Title: SLC5A1 (Sodium/glucose cotransporter 1) in Macaca mulatta [F7GMX1]

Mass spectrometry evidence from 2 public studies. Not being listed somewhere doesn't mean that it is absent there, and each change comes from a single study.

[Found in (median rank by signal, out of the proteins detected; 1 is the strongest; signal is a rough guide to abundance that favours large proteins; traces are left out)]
- duodenum [rank 660 of 5900 (1 study)]
- seminal plasma [rank 860 of 1600 (1 study)]
- kidney [rank 2100 of 5900 (1 study)]